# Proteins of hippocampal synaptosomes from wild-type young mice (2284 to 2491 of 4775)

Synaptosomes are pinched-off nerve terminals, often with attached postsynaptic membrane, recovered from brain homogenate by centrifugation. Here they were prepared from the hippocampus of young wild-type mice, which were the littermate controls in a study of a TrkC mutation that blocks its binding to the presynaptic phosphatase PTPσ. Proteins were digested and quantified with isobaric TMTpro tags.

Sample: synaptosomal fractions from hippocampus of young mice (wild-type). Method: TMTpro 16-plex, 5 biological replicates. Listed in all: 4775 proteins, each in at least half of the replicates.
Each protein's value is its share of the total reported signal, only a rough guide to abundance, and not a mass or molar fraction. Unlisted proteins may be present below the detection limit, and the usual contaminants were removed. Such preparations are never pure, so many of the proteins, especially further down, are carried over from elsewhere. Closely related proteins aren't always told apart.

Rank,Gene name,Protein name,Amount (ppm),Usual location
2284,Matk,Megakaryocyte-associated tyrosine-protein kinase,67,cytoplasm and membrane
2285,Jakmip3,Janus kinase and microtubule-interacting protein 3,66,Golgi
2286,Itgb1,Integrin beta-1,66,cell membrane and cell projection
2287,Tiam1,Rho guanine nucleotide exchange factor TIAM1,66,cell junction and cell membrane
2288,Prex2,"Phosphatidylinositol 3,4,5-trisphosphate-dependent Rac exchanger 2 protein",66,
2289,Araf,Serine/threonine-protein kinase A-Raf,66,
2290,Mars2,"Methionine--tRNA ligase, mitochondrial",66,mitochondrion
2291,Arfip2,Arfaptin-2,66,Golgi
2292,Arfgap3,ADP-ribosylation factor GTPase-activating protein 3,66,cytoplasm and Golgi
2293,Csnk1e,Casein kinase I isoform epsilon,66,cytoplasm and nucleus
2294,Rab9b,Ras-related protein Rab-9B,66,cell membrane and cytoplasmic vesicle
2295,Mctp1,Multiple C2 and transmembrane domain-containing protein 1,66,cytoplasmic vesicle and secretory vesicle
2296,Wdr24,GATOR2 complex protein WDR24,66,lysosome
2297,Ube2d3,Ubiquitin-conjugating enzyme E2 D3,66,cell membrane and endosome membrane
2298,Tpd52l2,Tumor protein D54,66,
2299,Rufy1,RUN and FYVE domain-containing protein 1,66,early endosome membrane
2300,Dhcr7,7-dehydrocholesterol reductase,66,endoplasmic reticulum
2301,Vps4b/Vps4a,Vacuolar protein sorting-associated protein 4B,66,late endosome membrane
2302,Efhd2,EF-hand domain-containing protein D2,66,membrane raft
2303,Vps8,Vacuolar protein sorting-associated protein 8 homolog,65,
2304,Irgq,Immunity-related GTPase family Q protein,65,lysosome and cytoplasmic vesicle
2305,Slc4a3/Slc4a2,Anion exchange protein 3,65,cell membrane
2306,Sult4a1,Sulfotransferase 4A1,65,cytoplasm
2307,Rer1,Protein RER1,65,Golgi
2308,Megf9,Multiple epidermal growth factor-like domains protein 9,65,membrane
2309,Fnbp1l,Formin-binding protein 1-like,65,cytoplasm and cytoskeleton
2310,Arfgap2,ADP-ribosylation factor GTPase-activating protein 2,65,cytoplasm and Golgi
2311,Gria4/Gria3,Glutamate receptor 4,65,cell membrane and postsynaptic cell membrane
2312,C1qa,Complement C1q subcomponent subunit A,65,secreted and cell surface
2313,Csmd1,CUB and sushi domain-containing protein 1,65,membrane
2314,Phkb,Phosphorylase b kinase regulatory subunit beta,65,cell membrane
2315,Tkfc,Triokinase/FMN cyclase,65,
2316,Txnrd1,"Thioredoxin reductase 1, cytoplasmic",65,cytoplasm
2317,Myadm,Myeloid-associated differentiation marker,65,membrane
2318,Luzp1,Leucine zipper protein 1,65,cytoplasm and cytoskeleton
2319,Uba5,Ubiquitin-like modifier-activating enzyme 5,65,cytoplasm and nucleus
2320,Mast3,Microtubule-associated serine/threonine-protein kinase 3,65,cytoplasm
2321,Fat3,Protocadherin Fat 3,65,membrane
2322,Oxa1l,Mitochondrial inner membrane protein OXA1L,65,mitochondrion
2323,Cltb,Clathrin light chain B,65,cytoplasmic vesicle membrane and membrane
2324,Osbp2,Oxysterol-binding protein 2,64,membrane and cytoplasmic vesicle
2325,Lamp2,Lysosome-associated membrane glycoprotein 2,64,lysosome and endosome membrane
2326,Oxsr1,Serine/threonine-protein kinase OSR1,64,cytoplasm
2327,Slc2a1,"Solute carrier family 2, facilitated glucose transporter member 1",64,cell membrane and photoreceptor inner segment
2328,Rab8a,Ras-related protein Rab-8A,64,cell membrane and Golgi
2329,Limd2,LIM domain-containing protein 2,64,cytoplasm and nucleus
2330,Arhgef6,Rho guanine nucleotide exchange factor 6,64,cell projection and lamellipodium
2331,Slc44a1,Choline transporter-like protein 1,64,cell membrane and mitochondrion
2332,Hpcal1,Hippocalcin-like protein 1,64,membrane
2333,Spart,Spartin,64,cytoplasm and midbody
2334,Plekha6,Pleckstrin homology domain-containing family A member 6,64,
2335,Emc3,ER membrane protein complex subunit 3,64,endoplasmic reticulum
2336,Usp47,Ubiquitin carboxyl-terminal hydrolase 47,64,cytoplasm
2337,Mpi,Mannose-6-phosphate isomerase,64,cytoplasm
2338,Serpinh1,Serpin H1,64,endoplasmic reticulum
2339,Aip,AH receptor-interacting protein,64,cytoplasm
2340,Syt17,Synaptotagmin-17,64,membrane
2341,Prpsap2,Phosphoribosyl pyrophosphate synthase-associated protein 2,64,
2342,Tpd52,Tumor protein D52,64,
2343,Sh2d5,SH2 domain-containing protein 5,64,postsynaptic density
2344,Tardbp,TAR DNA-binding protein 43,64,nucleus and cytoplasm
2345,Pepd,Xaa-Pro dipeptidase,63,
2346,Smdt1,"Essential MCU regulator, mitochondrial",63,mitochondrion
2347,Gpx1,Glutathione peroxidase 1,63,cytoplasm and mitochondrion
2348,Arpc5,Actin-related protein 2/3 complex subunit 5,63,cytoplasm and cytoskeleton
2349,Unk/Bsn,RING finger protein unkempt homolog,63,cytoplasm
2350,Kpna3,Importin subunit alpha-4,63,cytoplasm and nucleus
2351,Enpp6,Glycerophosphocholine cholinephosphodiesterase ENPP6,63,cell membrane
2352,Coq8a,"Atypical kinase COQ8A, mitochondrial",63,mitochondrion
2353,Cops6,COP9 signalosome complex subunit 6,63,cytoplasm and nucleus
2354,Ptprj,Receptor-type tyrosine-protein phosphatase eta,63,cell membrane and cell projection
2355,Selenbp1,Methanethiol oxidase,63,nucleus and cytoplasm
2356,Nrdc,Nardilysin,63,mitochondrion and cell projection
2357,Eml1,Echinoderm microtubule-associated protein-like 1,63,cytoplasm and perinuclear region
2358,Iglon5,IgLON family member 5,63,secreted
2359,Ewsr1,RNA-binding protein EWS,63,nucleus and cytoplasm
2360,Wnk1,Serine/threonine-protein kinase WNK1,63,cytoplasm and nucleus
2361,Mien1,Migration and invasion enhancer 1,63,cytoplasm and cytosol
2362,Syt13,Synaptotagmin-13,63,cytoplasmic vesicle membrane
2363,Ecpas,Proteasome adapter and scaffold protein ECM29,63,endoplasmic reticulum and endosome
2364,Pals1,Protein PALS1,62,Golgi and cell membrane
2365,Katnal1,Katanin p60 ATPase-containing subunit A-like 1,62,cytoplasm and cytoskeleton
2366,Tm9sf3,Transmembrane 9 superfamily member 3,62,membrane
2367,Pikfyve,1-phosphatidylinositol 3-phosphate 5-kinase,62,endosome membrane and early endosome membrane
2368,Txn,Thioredoxin,62,nucleus and cytoplasm
2369,Srp54,Signal recognition particle subunit SRP54,62,nucleus and cytoplasm
2370,RO60,RNA-binding protein Ro60,62,cytoplasm
2371,Dnaja4,DnaJ homolog subfamily A member 4,62,membrane
2372,Cpne5/Cpne8,Copine-5,62,perikaryon and cell projection
2373,Slc7a8,Large neutral amino acids transporter small subunit 2,62,cell membrane and basolateral cell membrane
2374,Cdip1,Cell death-inducing p53-target protein 1,62,late endosome membrane and lysosome
2375,Mrps5,Small ribosomal subunit protein uS5m,62,mitochondrion
2376,Ero1a,ERO1-like protein alpha,62,endoplasmic reticulum and Golgi
2377,Plin3,Perilipin-3,62,lipid droplet and endosome membrane
2378,Lgals1,Galectin-1,62,secreted and extracellular space
2379,Dnajc10,DnaJ homolog subfamily C member 10,62,endoplasmic reticulum
2380,Osbpl10/Osbpl11,Oxysterol-binding protein-related protein 10,62,cytoplasm and cytoskeleton
2381,Nmt1,Glycylpeptide N-tetradecanoyltransferase 1,62,cytoplasm and cytosol
2382,Ergic1,Endoplasmic reticulum-Golgi intermediate compartment protein 1,62,endoplasmic reticulum and Golgi
2383,Cryzl1,Quinone oxidoreductase-like protein 1,62,early endosome
2384,Lima1,LIM domain and actin-binding protein 1,62,cytoplasm and cell junction
2385,Slc25a51,Mitochondrial nicotinamide adenine dinucleotide transporter SLC25A51,62,mitochondrion
2386,Rwdd1,RWD domain-containing protein 1,61,
2387,Septin10/Septin8,Septin-10,61,cytoplasm and cytoskeleton
2388,Ric8a,Chaperone Ric-8A,61,cytoplasm and cell cortex
2389,Tbcd,Tubulin-specific chaperone D,61,cell junction and tight junction
2390,Rpl27,Large ribosomal subunit protein eL27,61,cytoplasm and cytosol
2391,Mri1,Methylthioribose-1-phosphate isomerase,61,cytoplasm and nucleus
2392,Dock1,Dedicator of cytokinesis protein 1,61,cytoplasm and membrane
2393,Anxa3,Annexin A3,61,
2394,Bltp3b,Bridge-like lipid transfer protein family member 3B,61,cytoplasm and cytosol
2395,Atrn,Attractin,61,cell membrane
2396,Hnrnpll,Heterogeneous nuclear ribonucleoprotein L-like,61,
2397,Rangap1,Ran GTPase-activating protein 1,61,cytoplasm and nucleus
2398,Vps39,Vam6/Vps39-like protein,61,cytoplasm and lysosome
2399,Atg3,Ubiquitin-like-conjugating enzyme ATG3,61,cytoplasm
2400,Tmf1,TATA element modulatory factor,61,cytoplasm and nucleus
2401,Pgm3,Phosphoacetylglucosamine mutase,60,
2402,Slc26a6,Solute carrier family 26 member 6,60,cell membrane and apical cell membrane
2403,Paip1,Polyadenylate-binding protein-interacting protein 1,60,cytoplasm
2404,Blvra,Biliverdin reductase A,60,cytoplasm and cytosol
2405,Cdh8,Cadherin-8,60,cell membrane
2406,Cdk16,Cyclin-dependent kinase 16,60,cytoplasm and cytoplasmic vesicle
2407,Akap10,"A-kinase anchor protein 10, mitochondrial",60,mitochondrion and membrane
2408,Vwa5a,von Willebrand factor A domain-containing protein 5A,60,
2409,Tsc22d1,TSC22 domain family protein 1,60,cytoplasm and nucleus
2410,Kif3c,Kinesin-like protein KIF3C,60,cytoplasm and cytoskeleton
2411,Lgi3,Leucine-rich repeat LGI family member 3,60,secreted and cytoplasmic vesicle
2412,Mrpl10,Large ribosomal subunit protein uL10m,60,mitochondrion
2413,Coq3,"Ubiquinone biosynthesis O-methyltransferase, mitochondrial",60,mitochondrion
2414,Guk1,Guanylate kinase,60,photoreceptor inner segment and cytoplasm
2415,Cand2/Cand1,Cullin-associated NEDD8-dissociated protein 2,60,nucleus
2416,Als2,Alsin,60,
2417,Ythdf2/Ythdf1/Ythdf3,YTH domain-containing family protein 2,60,cytoplasm and cytosol
2418,Mgst3,"Glutathione S-transferase 3, mitochondrial",60,mitochondrion
2419,Vti1a,Vesicle transport through interaction with t-SNAREs homolog 1A,60,Golgi
2420,Lpgat1,Acyl-CoA:lysophosphatidylglycerol acyltransferase 1,59,endoplasmic reticulum
2421,Bcat2,"Branched-chain-amino-acid aminotransferase, mitochondrial",59,mitochondrion
2422,Hdhd3,Haloacid dehalogenase-like hydrolase domain-containing protein 3,59,
2423,Cyria,CYFIP-related Rac1 interactor A,59,membrane
2424,Eipr1,EARP and GARP complex-interacting protein 1,59,Golgi
2425,Bckdhb,"2-oxoisovalerate dehydrogenase subunit beta, mitochondrial",59,mitochondrion
2426,Cryzl2,Quinone oxidoreductase-like protein 2,59,
2427,Eif3g,Eukaryotic translation initiation factor 3 subunit G,59,cytoplasm and nucleus
2428,Glb1,Beta-galactosidase,59,lysosome
2429,Ranbp6/Ipo5,Ran-binding protein 6,59,cytoplasm and nucleus
2430,Kirrel3,Kin of IRRE-like protein 3,59,cell membrane and cell projection
2431,Acss2,"Acetyl-coenzyme A synthetase, cytoplasmic",59,cytoplasm and cytosol
2432,Ankib1,Ankyrin repeat and IBR domain-containing protein 1,59,
2433,Ppp4r4,Serine/threonine-protein phosphatase 4 regulatory subunit 4,59,cytoplasm
2434,Sri,Sorcin,59,cytoplasm and sarcoplasmic reticulum membrane
2435,Il1rap,Interleukin-1 receptor accessory protein,59,cell membrane and secreted
2436,Sardh,"Sarcosine dehydrogenase, mitochondrial",59,mitochondrion
2437,Seh1l,Nucleoporin SEH1,59,chromosome and centromere
2438,Myef2,Myelin expression factor 2,59,nucleus
2439,Ddx39b,Spliceosome RNA helicase Ddx39b,59,nucleus and cytoplasm
2440,Snx16,Sorting nexin-16,59,early endosome membrane and late endosome membrane
2441,Pla2g7,Platelet-activating factor acetylhydrolase,58,secreted and extracellular space
2442,Lhpp,Phospholysine phosphohistidine inorganic pyrophosphate phosphatase,58,cytoplasm and nucleus
2443,Pomgnt2,"Protein O-linked-mannose beta-1,4-N-acetylglucosaminyltransferase 2",58,endoplasmic reticulum
2444,Gltp,Glycolipid transfer protein,58,cytoplasm
2445,Amot,Angiomotin,58,cell junction and tight junction
2446,Rab27b,Ras-related protein Rab-27B,58,membrane and late endosome
2447,Lin7a,Protein lin-7 homolog A,58,cell membrane and basolateral cell membrane
2448,Osbpl6,Oxysterol-binding protein-related protein 6,58,nucleus and cytoplasm
2449,Mapk9/Mapk10,Mitogen-activated protein kinase 9,58,cytoplasm and nucleus
2450,Apex1,DNA repair nuclease/redox regulator APEX1,58,nucleus and nucleolus
2451,Ufsp2,Ufm1-specific protease 2,58,endoplasmic reticulum and cytoplasm
2452,Dis3l2,DIS3-like exonuclease 2,58,cytoplasm and p-body
2453,Gmpr2/Gmpr,GMP reductase 2,58,
2454,Apba1,Amyloid-beta A4 precursor protein-binding family A member 1,58,cytoplasm and perinuclear region
2455,Ssbp1,"Single-stranded DNA-binding protein, mitochondrial",58,mitochondrion
2456,Capns1,Calpain small subunit 1,58,cytoplasm and cell membrane
2457,Usp46,Ubiquitin carboxyl-terminal hydrolase 46,58,cytoplasm
2458,Dgkd,Diacylglycerol kinase delta,58,cell membrane and membrane
2459,Mindy2,Ubiquitin carboxyl-terminal hydrolase MINDY-2,58,
2460,Ndufaf7,"Protein arginine methyltransferase NDUFAF7, mitochondrial",58,mitochondrion
2461,Pex1,Peroxisomal ATPase PEX1,58,cytoplasm and cytosol
2462,Cmbl,Carboxymethylenebutenolidase homolog,58,cytoplasm and cytosol
2463,Grip1,Glutamate receptor-interacting protein 1,58,membrane and cytoplasmic vesicle
2464,Rbm14,RNA-binding protein 14,57,nucleus and nucleolus
2465,Tmcc3,Transmembrane and coiled-coil domain protein 3,57,endoplasmic reticulum
2466,Spta1,"Spectrin alpha chain, erythrocytic 1",57,cytoplasm and cytoskeleton
2467,Omg,Oligodendrocyte-myelin glycoprotein,57,cell membrane
2468,Apba2,Amyloid-beta A4 precursor protein-binding family A member 2,57,
2469,Uvrag,UV radiation resistance-associated protein,57,late endosome and lysosome
2470,Sema4a,Semaphorin-4A,57,cell membrane
2471,Usp4,Ubiquitin carboxyl-terminal hydrolase 4,57,cytoplasm and nucleus
2472,Elp1,Elongator complex protein 1,57,cytoplasm and nucleus
2473,Gsto1,Glutathione S-transferase omega-1,57,cytoplasm and cytosol
2474,Ccdc6,Coiled-coil domain-containing protein 6,57,cytoplasm and cytoskeleton
2475,Gss,Glutathione synthetase,57,
2476,Akap1,"A-kinase anchor protein 1, mitochondrial",57,mitochondrion and endoplasmic reticulum
2477,Tex2,Testis-expressed protein 2,57,endoplasmic reticulum and nucleus
2478,Cpne2,Copine-2,57,cytoplasm and nucleus
2479,Stk24,Serine/threonine-protein kinase 24,57,cytoplasm and nucleus
2480,Padi2,Protein-arginine deiminase type-2,56,cytoplasm
2481,Myrip,Rab effector MyRIP,56,cytoplasm and perinuclear region
2482,Kcnj3,G protein-activated inward rectifier potassium channel 1,56,membrane
2483,Palmd,Palmdelphin,56,cytoplasm and cell projection
2484,Nutf2,Nuclear transport factor 2,56,cytoplasm and cytosol
2485,Ccdc127,Coiled-coil domain-containing protein 127,56,
2486,Wasl,Actin nucleation-promoting factor WASL,56,cytoplasm and cytoskeleton
2487,Elfn1,Protein ELFN1,56,membrane and cell projection
2488,Ptprg,Receptor-type tyrosine-protein phosphatase gamma,56,membrane
2489,Mtnd4,NADH-ubiquinone oxidoreductase chain 4,56,mitochondrion
2490,Lypla2,Acyl-protein thioesterase 2,56,cytoplasm
2491,Pick1,PRKCA-binding protein,56,cytoplasm and perinuclear region